Mus musculus Sialidase-1 (Neu1)

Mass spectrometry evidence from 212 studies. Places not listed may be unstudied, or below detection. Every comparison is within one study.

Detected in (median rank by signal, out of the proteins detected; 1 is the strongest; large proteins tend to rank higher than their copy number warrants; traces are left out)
  urine: no. 290 of 610 (4 studies, 120 to 360)
  podocytes: no. 1100 of 7400 (1 study)
  intestinal crypts: no. 870 of 4100 (1 study)
  GT1-7 cells: no. 850 of 3700 (1 study)
  BV-2 cells: no. 940 of 4300 (4 studies, 670 to 4000)
  J774A.1 cells: no. 1300 of 5900 (1 study)
  intestinal epithelial cells: no. 1500 of 7300 (1 study)
  kidney tubules: no. 1400 of 6100 (2 studies, 1200 to 1500)
  pancreatic islets: no. 1600 of 7200 (4 studies, 1200 to 2800)
  mIMCD3 cells: no. 1400 of 5400 (1 study)
  Hoxb8-derived neutrophils: no. 1200 of 3900 (1 study)
  large intestine: no. 1700 of 7300 (1 study)
  kidney: no. 1600 of 5500 (22 studies, middle half 1400 to 2200)
  kidney (Mus musculus with Mouse kidney parvovirus): no. 1000 of 2100 (1 study)
  intestine: no. 2100 of 7800 (2 studies, 650 to 3600)
  bone marrow-derived macrophages: no. 2000 of 6200 (8 studies, middle half 1800 to 2600)
  small intestine epithelium: no. 1700 of 4200 (2 studies, 690 to 2700)
  reprogrammed hepatocytes: no. 1700 of 3800 (1 study)
  MIN6 cells: no. 2000 of 5600 (2 studies, 2000 to 2100)
  colon epithelial cells: no. 2100 of 5800 (4 studies, 1500 to 3200)
  cardiomyocytes: no. 2000 of 5500 (1 study)
  primary hepatocytes: no. 2000 of 4900 (2 studies)
  kidney cortex: no. 1200 of 1700 (1 study)
  colon (Mus musculus with Citrobacter rodentium): no. 2000 of 4700 (1 study)
  cultured microglia: no. 2500 of 7000 (1 study)
  blastocyst: no. 2000 of 4400 (3 studies, 1400 to 2100)
  cerebrospinal fluid: no. 1400 of 2200 (3 studies, 1100 to 1800)
  colon: no. 2700 of 7500 (5 studies, 1800 to 6300)
  glomerulus: no. 2500 of 6300 (3 studies, 1100 to 3100)
  AML cells: no. 2400 of 5600 (1 study)
  Hepa 1-6 cells: no. 2800 of 7800 (1 study)
  hepatoma cells: no. 3000 of 8600 (1 study)
  jejunum: no. 2700 of 6700 (2 studies, 1700 to 3700)
  RAW264.7 cells: no. 2500 of 5700 (2 studies, 2200 to 2800)
  small intestine: no. 2700 of 6000 (2 studies, 1700 to 3600)
  iKras PDAC cells: no. 2500 of 5100 (1 study)
  proximal colon: no. 2700 of 5900 (1 study)
  hepatocytes: no. 3000 of 7100 (2 studies, 2300 to 3700)
  Y1 cells: no. 2100 of 3400 (1 study)
  cecum: no. 2300 of 4200 (1 study)
  alveolar macrophages: no. 2300 of 4000 (1 study)
  B16 cells: no. 2700 of 5600 (1 study)
  fibroblasts: no. 3300 of 7900 (1 study)
  ileum: no. 3000 of 6100 (1 study)
  splenic red pulp macrophages: no. 3100 of 6400 (1 study)
  immortalized bone marrow-derived macrophages: no. 2400 of 3900 (4 studies, 1600 to 2700)
  bone marrow: no. 3500 of 7600 (2 studies, 2000 to 4900)
  preosteoclasts: no. 3000 of 5600 (1 study)
  distal colon: no. 3100 of 6000 (1 study)
  spinal cord macrophages: no. 3700 of 8400 (1 study)
  liver: no. 3200 of 5900 (38 studies, middle half 2900 to 3700)
  visceral adipose tissue: no. 3300 of 6300 (2 studies, 2300 to 4300)
  MEF cells: no. 3000 of 5100 (1 study)
  embryonic fibroblasts: no. 3500 of 6900 (7 studies, 1900 to 3900)
  T cells: no. 3700 of 7400 (1 study)
  stomach: no. 3700 of 7400 (2 studies, 2600 to 4800)
  small cell lung cancer cells: no. 3300 of 5700 (1 study)
  forebrain excitatory neurons: no. 3000 of 4700 (1 study)
  cortex: no. 3600 of 6700 (1 study)
  peritoneal macrophages: no. 3700 of 6800 (1 study)
  hippocampus: no. 3700 of 6800 (1 study)
  skin fibroblasts: no. 3300 of 5400 (1 study)
  pancreatic cancer cells: no. 3800 of 7100 (1 study)
  microglia: no. 3500 of 6100 (6 studies, 3300 to 4300)
  glomeruli: no. 4500 of 9700 (1 study)
  kidney glomerulus: no. 4300 of 8800 (1 study)
  C2C12 cells: no. 3600 of 6100 (2 studies, 3200 to 4100)
  brain: no. 4000 of 7400 (5 studies, 390 to 6600)
  gonadal white adipocytes: no. 4100 of 7600 (1 study)
  somites: no. 4100 of 7500 (1 study)
  pelvis: no. 3700 of 6100 (1 study)
  CD4+ T cells: no. 4000 of 7400 (3 studies, 4000 to 4500)
  BMA3.1A7 cells: no. 3500 of 5500 (1 study)
  femur: no. 3700 of 6200 (1 study)
  Th17 cells: no. 3700 of 6000 (1 study)
  colon epithelium (Mus musculus with Citrobacter rodentium): no. 3800 of 6300 (1 study)
  brown adipose tissue: no. 4300 of 7900 (1 study)
  subcutaneous adipose tissue: no. 4500 of 8700 (1 study)
  anterior presomitic mesoderm: no. 4200 of 7500 (1 study)
  lung tumor: no. 3600 of 5500 (1 study)
  thymus: no. 4400 of 8000 (1 study)
  pancreatic epithelial cells: no. 3600 of 5400 (1 study)
  pancreatic cancer organoids: no. 3500 of 5100 (1 study)
  posterior presomitic mesoderm: no. 4300 of 7400 (1 study)
  γδT17 cells: no. 3900 of 6100 (1 study)
  gonadal adipose tissue: no. 4000 of 6400 (1 study)
  Th2 cells: no. 4200 of 7100 (1 study)
  forearm bone: no. 4100 of 6400 (1 study)
  cancer-associated fibroblasts: no. 3800 of 5500 (1 study)
  embryo: no. 3900 of 5700 (1 study)
  ovary: no. 4600 of 7900 (1 study)
  NIH-3T3 cells: no. 4300 of 6800 (1 study)
  spleen: no. 4400 of 7000 (4 studies, 2800 to 5200)
  CD8+ T cells: no. 4500 of 7100 (6 studies, 3700 to 5300)
  subcutaneous white adipose tissue: no. 4200 of 6100 (3 studies, 3400 to 5500)
  astrocytes: no. 4300 of 6200 (1 study)
  lung fibroblasts: no. 4600 of 7100 (1 study)
  lung: no. 5400 of 9100 (3 studies, 4300 to 5800)
  IMG microglial cells: no. 5000 of 7700 (2 studies, 4400 to 5600)
  neuroblastoma tumor: no. 5300 of 8200 (2 studies, 3900 to 6700)
  blood progenitor cells: no. 5500 of 8300 (1 study)

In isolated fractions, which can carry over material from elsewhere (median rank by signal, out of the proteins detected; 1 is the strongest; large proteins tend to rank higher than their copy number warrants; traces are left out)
  8661 pancreatic cancer cells, culture medium: no. 200 of 2600 (1 study)
  pancreatic cancer cell lines, culture medium: no. 110 of 650 (1 study)
  9091 pancreatic cancer cells, culture medium: no. 520 of 2700 (1 study)
  kidney tubular epithelial cells, mitochondria: no. 410 of 1400 (1 study)
  mesothelial cells, membranes: no. 1800 of 6000 (1 study)
  kidney, nuclear extract: no. 2000 of 7200 (1 study)
  bone marrow, membranes: no. 2300 of 8500 (1 study)

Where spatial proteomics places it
  lysosome: E14TG2a cells

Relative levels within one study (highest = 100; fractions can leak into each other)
  kidney 100, liver 38, brain 20
  blastocyst 100
  BV-2 cells 100, cultured microglia 21, microglia 5
  kidney 100, liver 28, brain 16
  kidney 100, large intestine 57, small intestine 56, bone marrow 42, down to lung 12
  fractions of 4T1 cells: blebbisomes 100, motile vesicles 38, 2800 g pellet 32, large extracellular vesicles 23, down to small extracellular vesicles 18

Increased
  splenic CD23+ B cells from mice, purified and stimulated in vitro; TLR9 ligand added vs none, in wild-type B cells stimulated with anti-IgM and anti-CD40: 2.1x (n=4)
  splenic CD23+ B cells from mice, purified and stimulated in vitro; TLR9 ligand added vs none, in Rock1 knockout B cells stimulated with anti-IgM and anti-CD40: 2.6x (n=4)
  blastocysts from C57BL/6J female x PWK/PhJ male mice, cultured in vitro from 8-cell embryos vs full-grown oocytes of C57BL/6J female mice; blastocyst vs full-grown oocyte: quantified only in Blastocyst (n=2)
  single pre-implantation mouse embryos; L-carnitine vs none, both under mTOR inhibitor for 2 days: 1.9x (n=5)
  single pre-implantation mouse embryos; FOXO inhibitor vs none, both under mTOR inhibitor for 2 days: 1.7x (n=5)
  C2C12 mouse myoblast cells; Zbed6 knockout vs wild type: 2x
  primary CD4+ T cells from mice transduced with a Foxk1 vector vs primary CD4+ T cells from mice transduced with an empty vector; FOXK1 overexpression vs empty vector, both activated with CD3/CD28 for 24 h: 1.6x (n=4)
  primary CD4+ T cells from mice transduced with a Foxk1 vector vs primary CD4+ T cells from mice transduced with an empty vector; FOXK1 overexpression vs empty vector, both activated with CD3/CD28 for 48 h: 1.6x (n=4)
  cecum of adult female C57BL/6J mice; germ-free vs conventional microbiota: 4.1x (n=7)
  cerebrospinal fluid of 3-month-old C57BL/6J mice; pexidartinib (PLX3397) microglia depletion vs untreated control: 2x (n=9)
  isolated colonic epithelial cells of mice; epithelial Dhps deletion vs floxed control, both infected with Citrobacter rodentium: 2.7x (n=3)
  mouse H2.35 liver epithelial cells; 10 µM remdesivir vs infected DMSO control: 1.9x (n=3)
  neutrophils differentiated from mouse Hoxb8 cells for 4 days vs mouse Hoxb8 cell-derived progenitors, before differentiation; day 4 neutrophils vs day 0 progenitors, control cells: 6.3x (n=3)
  mitochondria isolated from liver of adult C3H/HeJ mice; DEN-induced tumor vs nontumor tissue of DEN-treated mice: 2.1x (n=9)
  liver of mice; liver-specific Lonp1 knockout vs wild type: 2x (n=3)
  lung tissue of mice; bleomycin-induced fibrosis at day 28 vs healthy day 0: 1.7x (n=4)
  mouse embryonic fibroblast (MEF) cells; osmotic stress (sucrose 450 mosm/L, 24 h) vs control medium, both mock transfected: 2.8x (n=5)
  mouse embryonic fibroblast (MEF) cells; osmotic stress (sucrose 450 mosm/L, 24 h) vs control medium, both Bpgm knockdown: 3.5x (n=5)
  MutuDC dendritic cell line from mouse; CpG vs mock: 5.8x (n=3)
  pancreatic islets of female mice; beta-cell Vps41 knockout vs floxed control: 2.2x (n=3)
  secretome of primary mouse neurons in culture; iRhom1 knockout vs wild type: 1.8x (n=6)
  back skin of adult mice; imiquimod with vehicle gel vs vehicle gel only: 1.5x (n=6)

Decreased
  secreted proteins in concentrated culture supernatant of mouse 9091 pancreatic cancer cells; trametinib plus nintedanib (3 days) vs untreated: 2.9x (n=3)
  secreted proteins in concentrated culture supernatant of mouse 9091 pancreatic cancer cells; trametinib plus nintedanib (7 days) vs untreated: 3.4x (n=3)
  EpCAM+ colonic epithelial cells sorted from distal colon of C57BL/6 mice; wild-type C. rodentium-attached cells (6 dpi) vs uninfected: 1.9x (n=3)
  EpCAM+ colonic epithelial cells sorted from distal colon of C57BL/6 mice; CRM12 C. rodentium-attached cells (6 dpi) vs uninfected: 1.6x (n=3)
  mouse embryonic stem cells (E14TG2a) differentiated towards epiblast-like cells; 24 h of epiblast-like cell induction vs untreated: 2.8x (n=4)
  mouse embryonic stem cells (E14TG2a) differentiated towards epiblast-like cells; 48 h of epiblast-like cell induction vs untreated: 3.3x (n=4)
  mouse embryonic stem cells (E14TG2a) differentiated towards epiblast-like cells; 72 h of epiblast-like cell induction vs untreated: 2.2x (n=4)
  Hoxb8-immortalized myeloid progenitors from C57BL/6 mice differentiated into macrophages in culture; CCDC134 knockout vs control sgRen: 2.2x (n=4)
  intestinal epithelial cells isolated from the colon of mice; wild-type Citrobacter rodentium infection vs uninfected: 1.8x (n=2)
  kidney of adult mice; unilateral ureteral obstruction vs sham operation: 1.9x (n=5)
  kidney of adult male C57BL/6 mice; sepsis-associated acute kidney injury vs sepsis without kidney injury, both 24 h after LPS: 1.5x (n=6)
  kidney of male mice; ischemia-reperfusion injury vs sham, both on methionine-deprived diet: 1.6x (n=3)
  liver tissue of adult male C57BL/6N mice on a high-fat diet vs liver tissue of adult male C57BL/6N mice on a chow diet; high-fat diet vs chow diet, both vehicle-treated: 2.1x (n=3)
  liver of C57BL/6J mice; 4 weeks vs 1 week of age: 1.6x (n=10)
  cytoplasmic fraction of livers from 3-month-old C57BL/6 mice; hepatocyte-specific Atg7 knockout vs control: 2.2x
  mouse MBEC4 brain microvascular endothelial cells; low arginine vs normal arginine medium, both with DMSO: 1.9x (n=3)
  mouse MBEC4 brain microvascular endothelial cells; low arginine vs normal arginine medium, both with GCN2iB: 1.7x (n=3)
  allograft tumors of mouse melanoma cells grown in C57BL/6 mice; Ndufs4 knockout vs non-targeting control: 1.7x (n=4)
  small extracellular vesicles secreted by mouse MIN6 beta cells; EVs from cytokine-treated cells vs EVs from untreated cells: quantified only in control EVs (n=3)
  conditioned medium of cultured pancreatic cancer cells derived from KPCP mouse tumors; BB94 vs DMSO: 1.6x (n=3)

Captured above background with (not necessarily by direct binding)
  anti-HA pull-downs from immortalized mouse embryonic fibroblasts; LysoTag lysosome IP vs mock IP, wild-type VPS35: 32x (n=6)
  anti-HA pull-downs from immortalized mouse embryonic fibroblasts; LysoTag lysosome IP vs mock IP, VPS35 D620N: 46x (n=6)
  anti-HA pull-downs from homozygous VPS35 D620N knock-in mouse embryonic fibroblasts; LysoTag lysosome IP vs mock IP: 10x (n=6)
  lysosomal immunoprecipitates from doxycycline-inducible Cas9 mouse embryonic fibroblasts expressing TMEM192 tags; TMEM192-3xHA Lyso-IP vs TMEM192-2xFlag control IP: 5.9x (n=4)
  lysosome immunoprecipitates from liver of adult mice; LysoTag (L+) lysosome IP vs control (L-) IP: 140x (n=3)
  anti-HA lysosome immunoprecipitates from mouse Neuro-2a neuroblastoma cells; TMEM192-3xHA anti-HA LysoIP vs untagged background, cells without human APOE: 34x (n=3)
  anti-HA lysosome immunoprecipitates from mouse Neuro-2a neuroblastoma cells; TMEM192-3xHA anti-HA LysoIP vs untagged background, cells expressing human APOE3: 21x (n=3)
  anti-HA lysosome immunoprecipitates from mouse Neuro-2a neuroblastoma cells; TMEM192-3xHA anti-HA LysoIP vs untagged background, cells expressing human APOE4: 23x (n=3)

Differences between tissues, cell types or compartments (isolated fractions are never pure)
  Mus musculus; kidney vs brain: 5x higher (n=2)
  Mus musculus; kidney vs brain: 6.1x higher (n=2)
  Mus musculus nuclear extract; kidney vs liver, ZT4: 9.6x higher (n=3)
  Mus musculus nuclear extract; kidney vs liver, ZT7: 15x higher (n=3)
  Mus musculus nuclear extract; kidney vs liver, ZT10: 12x higher (n=3)
  Mus musculus; liver vs brain: 1.7x higher (n=2)
  Mus musculus; epithelial cell-enriched fraction vs whole jejunum tissue: 2.4x higher (n=9)